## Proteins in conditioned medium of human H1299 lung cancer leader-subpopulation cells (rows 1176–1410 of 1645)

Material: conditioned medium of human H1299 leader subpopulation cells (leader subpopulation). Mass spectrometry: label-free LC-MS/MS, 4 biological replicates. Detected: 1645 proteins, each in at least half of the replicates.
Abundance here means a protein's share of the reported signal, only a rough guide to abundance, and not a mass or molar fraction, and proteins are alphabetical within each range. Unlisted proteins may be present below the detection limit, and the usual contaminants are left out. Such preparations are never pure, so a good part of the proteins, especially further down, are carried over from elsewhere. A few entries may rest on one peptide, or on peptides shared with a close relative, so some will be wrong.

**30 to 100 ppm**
AAGAB (Alpha- and gamma-adaptin-binding protein p34) [Q6PD74]: usual location: cytoplasm and cytosol; ABCF2 (ATP-binding cassette sub-family F member 2) [Q9UG63]; ABHD14B (Putative protein-lysine deacylase ABHD14B) [Q96IU4]: usual location: cytoplasm and nucleus; ACO1 (Cytoplasmic aconitate hydratase) [P21399]: usual location: cytoplasm and cytosol; ACO2 (Aconitate hydratase, mitochondrial) [Q99798]: usual location: mitochondrion; ADAM17 (Disintegrin and metalloproteinase domain-containing protein 17) [P78536]: usual location: cell membrane; ADRM1 (Proteasomal ubiquitin receptor ADRM1) [Q16186]: usual location: cytoplasm and nucleus; AGFG1 (Arf-GAP domain and FG repeat-containing protein 1) [P52594]: usual location: nucleus and cytoplasmic vesicle; AIMP2 (Aminoacyl tRNA synthase complex-interacting multifunctional protein 2) [Q13155]: usual location: cytoplasm and cytosol; AK6 (Adenylate kinase isoenzyme 6) [Q9Y3D8]: usual location: cytoplasm and nucleus; ALCAM (CD166 antigen) [Q13740]: usual location: cell membrane and cell projection; AMIGO2 (Amphoterin-induced protein 2) [Q86SJ2]: usual location: cell membrane and nucleus; AMPD2 (AMP deaminase 2) [Q01433]; ANXA6 (Annexin A6) [P08133]: usual location: cytoplasm and melanosome; AP1G1 (AP-1 complex subunit gamma-1) [O43747]: usual location: Golgi and cytoplasmic vesicle.
ARHGAP1 (Rho GTPase-activating protein 1) [Q07960]: usual location: cytoplasm; ARL3 (ADP-ribosylation factor-like protein 3) [P36405]: usual location: Golgi and cytoplasm; ATG3 (Ubiquitin-like-conjugating enzyme ATG3) [Q9NT62]: usual location: cytoplasm; ATP2A2/ATP2A1 (Sarcoplasmic/endoplasmic reticulum calcium ATPase 2) [P16615]: usual location: endoplasmic reticulum and sarcoplasmic reticulum membrane; ATP5F1A (ATP synthase F(1) complex subunit alpha, mitochondrial) [P25705]: usual location: mitochondrion and cell membrane; BCCIP (BRCA2 and CDKN1A-interacting protein) [Q9P287]: usual location: nucleus and cytoplasm; BDP1 (Transcription factor TFIIIB component B'' homolog) [A6H8Y1]: usual location: nucleus; BMP1 (Bone morphogenetic protein 1) [P13497]: usual location: Golgi and secreted; C11orf54 (Ester hydrolase C11orf54) [Q9H0W9]: usual location: nucleus and cytoplasm; C6orf120 (UPF0669 protein C6orf120) [Q7Z4R8]: usual location: secreted; CAV1 (Caveolin-1) [Q03135]: usual location: Golgi and cell membrane; CAVIN1 (Caveolae-associated protein 1) [Q6NZI2]: usual location: membrane and caveola; CBS (Cystathionine beta-synthase) [P35520]: usual location: cytoplasm and nucleus; CCS (Copper chaperone for superoxide dismutase) [O14618]: usual location: cytoplasm; CDC5L (Cell division cycle 5-like protein) [Q99459]: usual location: nucleus and cytoplasm.
CHID1 (Chitinase domain-containing protein 1) [Q9BWS9]: usual location: secreted and lysosome; CHMP4A (Charged multivesicular body protein 4a) [Q9BY43]: usual location: cytoplasmic vesicle membrane and late endosome membrane; CHMP4B (Charged multivesicular body protein 4b) [Q9H444]: usual location: cytoplasm and cytosol; CIAO1 (Probable cytosolic iron-sulfur protein assembly protein CIAO1) [O76071]: usual location: cytoplasm; CKAP5 (Cytoskeleton-associated protein 5) [Q14008]: usual location: cytoplasm and cytoskeleton; CKS1B (Cyclin-dependent kinases regulatory subunit 1) [P61024]; CMBL (Carboxymethylenebutenolidase homolog) [Q96DG6]: usual location: cytoplasm and cytosol; COL6A2 (Collagen alpha-2(VI) chain) [P12110]: usual location: secreted and extracellular space; COPS3 (COP9 signalosome complex subunit 3) [Q9UNS2]: usual location: cytoplasm and nucleus; COPZ1 (Coatomer subunit zeta-1) [P61923]: usual location: cytoplasm and Golgi; COX16 (Cytochrome c oxidase assembly protein COX16 homolog, mitochondrial) [Q9P0S2]: usual location: mitochondrion; CPNE8/CPNE9/CPNE5 (Copine-8) [Q86YQ8]; CSTF1 (Cleavage stimulation factor subunit 1) [Q05048]: usual location: nucleus; CSTF2 (Cleavage stimulation factor subunit 2) [P33240]: usual location: nucleus; CUL1 (Cullin-1) [Q13616].
CWC27 (Spliceosome-associated protein CWC27 homolog) [Q6UX04]: usual location: nucleus; CYB5A (Cytochrome b5) [P00167]: usual location: endoplasmic reticulum and microsome membrane; CYB5R3 (NADH-cytochrome b5 reductase 3) [P00387]: usual location: endoplasmic reticulum and mitochondrion; DCBLD1 (Discoidin, CUB and LCCL domain-containing protein 1) [Q8N8Z6]: usual location: membrane; DCBLD2 (Discoidin, CUB and LCCL domain-containing protein 2) [Q96PD2]: usual location: membrane; DCTD (Deoxycytidylate deaminase) [P32321]; DCTN1 (Dynactin subunit 1) [Q14203]: usual location: cytoplasm and cytoskeleton; DDX42 (ATP-dependent RNA helicase DDX42) [Q86XP3]: usual location: cytoplasm and nucleus; DDX5 (Probable ATP-dependent RNA helicase DDX5) [P17844]: usual location: nucleus and nucleolus; DFFA (DNA fragmentation factor subunit alpha) [O00273]: usual location: cytoplasm; DIAPH1 (Protein diaphanous homolog 1) [O60610]: usual location: cell membrane and cell projection; DLD (Dihydrolipoyl dehydrogenase, mitochondrial) [P09622]: usual location: mitochondrion and nucleus; DNAAF5 (Dynein axonemal assembly factor 5) [Q86Y56]: usual location: cytoplasm and dynein axonemal particle; DNAJC27 (DnaJ homolog subfamily C member 27) [Q9NZQ0]: usual location: nucleus; DRG1 (Developmentally-regulated GTP-binding protein 1) [Q9Y295]: usual location: nucleus and cytoplasm.
DSG2 (Desmoglein-2) [Q14126]: usual location: cell membrane and cell junction; EBNA1BP2 (Probable rRNA-processing protein EBP2) [Q99848]: usual location: nucleus and nucleolus; ECI1 (Enoyl-CoA delta isomerase 1, mitochondrial) [P42126]: usual location: mitochondrion; EFEMP2 (EGF-containing fibulin-like extracellular matrix protein 2) [O95967]: usual location: secreted and extracellular space; EFTUD2 (116 kDa U5 small nuclear ribonucleoprotein component) [Q15029]: usual location: nucleus; EIF3E (Eukaryotic translation initiation factor 3 subunit E) [P60228]: usual location: cytoplasm and nucleus; EIF3K (Eukaryotic translation initiation factor 3 subunit K) [Q9UBQ5]: usual location: nucleus and cytoplasm; EIF4A3 (Eukaryotic initiation factor 4A-III) [P38919]: usual location: nucleus and cytoplasm; ELFN1 (Protein ELFN1) [P0C7U0]: usual location: membrane and cell projection; EPHB4 (Ephrin type-B receptor 4) [P54760]: usual location: cell membrane; EPS8 (Epidermal growth factor receptor kinase substrate 8) [Q12929]: usual location: cytoplasm and cell cortex; ESYT1 (Extended synaptotagmin-1) [Q9BSJ8]: usual location: endoplasmic reticulum and cell membrane; EXOSC6 (Exosome complex component MTR3) [Q5RKV6]: usual location: cytoplasm and nucleus; EXOSC9 (Exosome complex component RRP45) [Q06265]: usual location: cytoplasm and nucleus; EXT2 (Exostosin-2) [Q93063]: usual location: Golgi and endoplasmic reticulum.
FARSA (Phenylalanine--tRNA ligase alpha subunit) [Q9Y285]: usual location: cytoplasm; FBLN2 (Fibulin-2) [P98095]: usual location: secreted and extracellular space; FLII (Protein flightless-1 homolog) [Q13045]: usual location: nucleus and cytoplasm; FSTL3 (Follistatin-related protein 3) [O95633]: usual location: secreted and nucleus; GALNS (N-acetylgalactosamine-6-sulfatase) [P34059]: usual location: lysosome; GALNT10 (Polypeptide N-acetylgalactosaminyltransferase 10) [Q86SR1]: usual location: Golgi; GAR1 (H/ACA ribonucleoprotein complex subunit 1) [Q9NY12]: usual location: nucleus and nucleolus; GBE1 (1,4-alpha-glucan-branching enzyme) [Q04446]; GEMIN7 (Gem-associated protein 7) [Q9H840]: usual location: nucleus and nucleoplasm; GFUS (GDP-L-fucose synthase) [Q13630]; GINM1 (Glycoprotein integral membrane protein 1) [Q9NU53]: usual location: membrane; GIPC1 (PDZ domain-containing protein GIPC1) [O14908]: usual location: cytoplasm and membrane; GRPEL1 (GrpE protein homolog 1, mitochondrial) [Q9HAV7]: usual location: mitochondrion; GTF2I (General transcription factor II-I) [P78347]: usual location: cytoplasm and nucleus; HAT1 (Histone acetyltransferase type B catalytic subunit) [O14929]: usual location: nucleus and mitochondrion.
HGS (Hepatocyte growth factor-regulated tyrosine kinase substrate) [O14964]: usual location: cytoplasm and early endosome membrane; HIF1AN (Hypoxia-inducible factor 1-alpha inhibitor) [Q9NWT6]: usual location: nucleus and cytoplasm; HLA-A/HLA-H (HLA class I histocompatibility antigen, A alpha chain) [P04439]: usual location: cell membrane and endoplasmic reticulum; HMGB3 (High mobility group protein B3) [O15347]: usual location: nucleus and chromosome; HNRNPH3 (Heterogeneous nuclear ribonucleoprotein H3) [P31942]: usual location: nucleus; HNRNPUL2 (Heterogeneous nuclear ribonucleoprotein U-like protein 2) [Q1KMD3]: usual location: nucleus; HPCAL1 (Hippocalcin-like protein 1) [P37235]: usual location: membrane; HSBP1 (Heat shock factor-binding protein 1) [O75506]: usual location: nucleus; HSPA4L (Heat shock 70 kDa protein 4L) [O95757]: usual location: cytoplasm and nucleus; HYPK (Huntingtin-interacting protein K) [Q9NX55]: usual location: nucleus and cytoplasm; ICAM5 (Intercellular adhesion molecule 5) [Q9UMF0]: usual location: membrane; IDE (Insulin-degrading enzyme) [P14735]: usual location: cytoplasm and cytosol; IGSF8 (Immunoglobulin superfamily member 8) [Q969P0]: usual location: cell membrane; IMMT (MICOS complex subunit MIC60) [Q16891]: usual location: mitochondrion; IRF2BP2/IRF2BPL (Interferon regulatory factor 2-binding protein 2) [Q7Z5L9]: usual location: cytoplasm and nucleus.
KPNA3 (Importin subunit alpha-4) [O00505]: usual location: cytoplasm and nucleus; LAP3 (Cytosol aminopeptidase) [P28838]: usual location: cytoplasm; LIMA1 (LIM domain and actin-binding protein 1) [Q9UHB6]: usual location: cytoplasm and cell junction; LIN28B (Protein lin-28 homolog B) [Q6ZN17]: usual location: nucleus and nucleolus; LIPA (Lysosomal acid lipase/cholesteryl ester hydrolase) [P38571]: usual location: lysosome; LRRC47 (Leucine-rich repeat-containing protein 47) [Q8N1G4]; LYPLA2 (Acyl-protein thioesterase 2) [O95372]: usual location: cytoplasm; LZTFL1 (Leucine zipper transcription factor-like protein 1) [Q9NQ48]: usual location: cytoplasm; MACF1 (Microtubule-actin cross-linking factor 1, isoforms 1/2/3/4/5) [Q9UPN3]: usual location: cytoplasm and cytoskeleton; MAP2K1 (Dual specificity mitogen-activated protein kinase kinase 1) [Q02750]: usual location: cytoplasm and cytoskeleton; MAP7 (Ensconsin) [Q14244]: usual location: cytoplasm and perinuclear region; MATN2 (Matrilin-2) [O00339]: usual location: secreted; MAVS (Mitochondrial antiviral-signaling protein) [Q7Z434]: usual location: mitochondrion and peroxisome; MCM7 (DNA replication licensing factor MCM7) [P33993]: usual location: nucleus and chromosome; MEPCE (7SK snRNA methylphosphate capping enzyme) [Q7L2J0]: usual location: nucleus.
MICB (MHC class I polypeptide-related sequence B) [Q29980]: usual location: cell membrane; MIX23 (Protein MIX23) [Q4VC31]; MRPS31 (Small ribosomal subunit protein mS31) [Q92665]: usual location: mitochondrion; MTDH (Protein LYRIC) [Q86UE4]: usual location: endoplasmic reticulum and nucleus; MYCBP (c-Myc-binding protein) [Q99417]: usual location: cytoplasm and nucleus; MYOF (Myoferlin) [Q9NZM1]: usual location: cell membrane and nucleus; NDUFAB1 (Acyl carrier protein, mitochondrial) [O14561]: usual location: mitochondrion; NECAP2 (Adaptin ear-binding coat-associated protein 2) [Q9NVZ3]: usual location: cytoplasmic vesicle and clathrin-coated vesicle membrane; NEU1 (Sialidase-1) [Q99519]: usual location: lysosome and cell membrane; NMD3 (60S ribosomal export protein NMD3) [Q96D46]: usual location: cytoplasm and nucleus; NOLC1 (Nucleolar and coiled-body phosphoprotein 1) [Q14978]: usual location: nucleus and nucleolus; NONO (Non-POU domain-containing octamer-binding protein) [Q15233]: usual location: nucleus and nucleolus; NOTCH2 (Neurogenic locus notch homolog protein 2) [Q04721]: usual location: cell membrane and nucleus; NQO1 (NAD(P)H dehydrogenase [quinone] 1) [P15559]: usual location: cytoplasm and cytosol; NQO2 (Ribosyldihydronicotinamide dehydrogenase [quinone]) [P16083]: usual location: cytoplasm.
NRAS/HRAS/KRAS (GTPase NRas) [P01111]: usual location: cell membrane and Golgi; NT5DC1 (5'-nucleotidase domain-containing protein 1) [Q5TFE4]; NUDT2 (Bis(5'-nucleosyl)-tetraphosphatase [asymmetrical]) [P50583]; NUDT21 (Cleavage and polyadenylation specificity factor subunit 5) [O43809]: usual location: nucleus and cytoplasm; NUMA1 (Nuclear mitotic apparatus protein 1) [Q14980]: usual location: nucleus and nucleoplasm; NUP93 (Nuclear pore complex protein Nup93) [Q8N1F7]: usual location: nucleus and nuclear pore complex; OGFR (Opioid growth factor receptor) [Q9NZT2]: usual location: cytoplasm and nucleus; OS9 (Protein OS-9) [Q13438]: usual location: endoplasmic reticulum; OXSR1 (Serine/threonine-protein kinase OSR1) [O95747]: usual location: cytoplasm; PAIP1 (Polyadenylate-binding protein-interacting protein 1) [Q9H074]: usual location: cytoplasm; PAPSS1 (Bifunctional 3'-phosphoadenosine 5'-phosphosulfate synthase 1) [O43252]; PARVA/PARVB (Alpha-parvin) [Q9NVD7]: usual location: cell junction and focal adhesion; PBDC1 (Protein PBDC1) [Q9BVG4]; PDLIM7 (PDZ and LIM domain protein 7) [Q9NR12]: usual location: cytoplasm and cytoskeleton; PGM3 (Phosphoacetylglucosamine mutase) [O95394].
PLA2G15 (Lysosomal phospholipase A and acyltransferase) [Q8NCC3]: usual location: lysosome and secreted; PLAA (Phospholipase A-2-activating protein) [Q9Y263]: usual location: nucleus and cytoplasm; PLPBP (Pyridoxal phosphate homeostasis protein) [O94903]; PLXNB2 (Plexin-B2) [O15031]: usual location: cell membrane; PM20D2 (Xaa-Arg dipeptidase) [Q8IYS1]; POLE3 (DNA polymerase epsilon subunit 3) [Q9NRF9]: usual location: nucleus; POLR2H (DNA-directed RNA polymerases I, II, and III subunit RPABC3) [P52434]: usual location: nucleus and nucleolus; PPID (Peptidyl-prolyl cis-trans isomerase D) [Q08752]: usual location: cytoplasm and nucleus; PPIL1 (Peptidyl-prolyl cis-trans isomerase-like 1) [Q9Y3C6]: usual location: nucleus; PPME1 (Protein phosphatase methylesterase 1) [Q9Y570]; PPP1CA (Serine/threonine-protein phosphatase PP1-alpha catalytic subunit) [P62136]: usual location: cytoplasm and nucleus; PPP1R18 (Phostensin) [Q6NYC8]: usual location: cytoplasm and cytoskeleton; PPP1R8 (Nuclear inhibitor of protein phosphatase 1) [Q12972]: usual location: nucleus and cytoplasm; PPP3CA/PPP3CB (Protein phosphatase 3 catalytic subunit alpha) [Q08209]: usual location: cytoplasm and cell membrane; PPT1 (Palmitoyl-protein thioesterase 1) [P50897]: usual location: lysosome and secreted.
PRKAR1A (cAMP-dependent protein kinase type I-alpha regulatory subunit) [P10644]: usual location: cell membrane; PRKAR2A (cAMP-dependent protein kinase type II-alpha regulatory subunit) [P13861]: usual location: cytoplasm and cell membrane; PROS1 (Vitamin K-dependent protein S) [P07225]: usual location: secreted; PRRC2A (Protein PRRC2A) [P48634]: usual location: cytoplasm and nucleus; PRRC2C (Protein PRRC2C) [Q9Y520]: usual location: cytoplasm and stress granule; PRTFDC1 (Phosphoribosyltransferase domain-containing protein 1) [Q9NRG1]; PSMD12 (26S proteasome non-ATPase regulatory subunit 12) [O00232]; PSMD13 (26S proteasome non-ATPase regulatory subunit 13) [Q9UNM6]; PSMD9 (26S proteasome non-ATPase regulatory subunit 9) [O00233]; PSME3IP1 (PSME3-interacting protein) [Q9GZU8]: usual location: nucleus; PTGR1 (Prostaglandin reductase 1) [Q14914]: usual location: cytoplasm; PTK2 (Focal adhesion kinase 1) [Q05397]: usual location: cell junction and focal adhesion; PTPN12 (Tyrosine-protein phosphatase non-receptor type 12) [Q05209]: usual location: cytoplasm and cell junction; PTPRK (Receptor-type tyrosine-protein phosphatase kappa) [Q15262]: usual location: cell junction and adherens junction; PVR (Poliovirus receptor) [P15151]: usual location: cell membrane and secreted.
PXN (Paxillin) [P49023]: usual location: cytoplasm and cytoskeleton; QARS1 (Glutamine--tRNA ligase) [P47897]: usual location: cytoplasm and cytosol; RAB2A (Ras-related protein Rab-2A) [P61019]: usual location: endoplasmic reticulum and melanosome; RBM39 (RNA-binding protein 39) [Q14498]: usual location: nucleus; RECQL (ATP-dependent DNA helicase Q1) [P46063]: usual location: nucleus; RGMB (Repulsive guidance molecule B) [Q6NW40]: usual location: cell membrane and membrane raft; RNPEP (Aminopeptidase B) [Q9H4A4]: usual location: secreted; RPL21 (Large ribosomal subunit protein eL21) [P46778]: usual location: cytoplasm and cytosol; RPL27A (Large ribosomal subunit protein uL15) [P46776]: usual location: cytoplasm; RRS1 (Ribosome biogenesis regulatory protein homolog) [Q15050]: usual location: nucleus and nucleolus; RSU1 (Ras suppressor protein 1) [Q15404]; RTRAF (RNA transcription, translation and transport factor protein) [Q9Y224]: usual location: nucleus and cytoplasm; SART3 (Spliceosome associated factor 3, U4/U6 recycling protein) [Q15020]: usual location: nucleus and nucleoplasm; SEC24C (Protein transport protein Sec24C) [P53992]: usual location: cytoplasmic vesicle and copii-coated vesicle membrane; SEC31A (Protein transport protein Sec31A) [O94979]: usual location: cytoplasm and cytoplasmic vesicle.
SEMA4B (Semaphorin-4B) [Q9NPR2]: usual location: membrane; SEPHS1 (Selenide, water dikinase 1) [P49903]: usual location: cell membrane and nucleus; SERPINF1 (Pigment epithelium-derived factor) [P36955]: usual location: secreted and melanosome; SERPINH1 (Serpin H1) [P50454]: usual location: endoplasmic reticulum; SF3A3 (Splicing factor 3A subunit 3) [Q12874]: usual location: nucleus; SLC16A3 (Monocarboxylate transporter 4) [O15427]: usual location: cell membrane and basolateral cell membrane; SMNDC1 (Survival of motor neuron-related-splicing factor 30) [O75940]: usual location: nucleus and cajal body; SNRPG/SNRPGP15 (Small nuclear ribonucleoprotein G) [P62308]: usual location: cytoplasm and cytosol; SNW1 (SNW domain-containing protein 1) [Q13573]: usual location: nucleus; SNX5 (Sorting nexin-5) [Q9Y5X3]: usual location: endosome and early endosome; SNX6 (Sorting nexin-6) [Q9UNH7]: usual location: early endosome and early endosome membrane; SORT1 (Sortilin) [Q99523]: usual location: Golgi and endosome membrane; SQSTM1 (Sequestosome-1) [Q13501]: usual location: cytoplasmic vesicle and autophagosome; STAU1 (Double-stranded RNA-binding protein Staufen homolog 1) [O95793]: usual location: cytoplasm and rough endoplasmic reticulum; STMN2 (Stathmin-2) [Q93045]: usual location: cytoplasm and perinuclear region.
STX7 (Syntaxin-7) [O15400]: usual location: early endosome membrane; SUMO3 (Small ubiquitin-related modifier 3) [P55854]: usual location: cytoplasm and nucleus; SWAP70 (Switch-associated protein 70) [Q9UH65]: usual location: cytoplasm and cell membrane; TACC3 (Transforming acidic coiled-coil-containing protein 3) [Q9Y6A5]: usual location: cytoplasm and cytoskeleton; THRAP3 (Thyroid hormone receptor-associated protein 3) [Q9Y2W1]: usual location: nucleus and nucleoplasm; TOMM22 (Mitochondrial import receptor subunit TOM22 homolog) [Q9NS69]: usual location: mitochondrion; TP53BP1 (TP53-binding protein 1) [Q12888]: usual location: nucleus and chromosome; TPR (Nucleoprotein TPR) [P12270]: usual location: nucleus and nuclear pore complex; TXLNA (Alpha-taxilin) [P40222]; TXNDC9 (Thioredoxin domain-containing protein 9) [O14530]: usual location: cytoplasm and nucleus; UBE2G1 (Ubiquitin-conjugating enzyme E2 G1) [P62253]; UBR4 (E3 ubiquitin-protein ligase UBR4) [Q5T4S7]: usual location: cytoplasm and cytoskeleton; UPF1 (Regulator of nonsense transcripts 1) [Q92900]: usual location: cytoplasm and p-body; UQCRH (Cytochrome b-c1 complex subunit 6, mitochondrial) [P07919]: usual location: mitochondrion; USP10 (Ubiquitin carboxyl-terminal hydrolase 10) [Q14694]: usual location: cytoplasm and nucleus.
USP7 (Ubiquitin carboxyl-terminal hydrolase 7) [Q93009]: usual location: nucleus and cytoplasm; VAT1 (Synaptic vesicle membrane protein VAT-1 homolog) [Q99536]: usual location: cytoplasm and mitochondrion; VPS29 (Vacuolar protein sorting-associated protein 29) [Q9UBQ0]: usual location: cytoplasm and membrane; WNK1 (Serine/threonine-protein kinase WNK1) [Q9H4A3]: usual location: cytoplasm and nucleus; XPNPEP1 (Xaa-Pro aminopeptidase 1) [Q9NQW7]: usual location: cytoplasm and cytosol; XPOT (Exportin-T) [O43592]: usual location: nucleus and cytoplasm; YKT6 (Synaptobrevin homolog YKT6) [O15498]: usual location: cytoplasm and cytosol; ZC3H15 (Zinc finger CCCH domain-containing protein 15) [Q8WU90]: usual location: cytoplasm and nucleus; ZC3H18 (Zinc finger CCCH domain-containing protein 18) [Q86VM9]: usual location: nucleus; ZFAND1 (AN1-type zinc finger protein 1) [Q8TCF1]: usual location: cytoplasm and stress granule.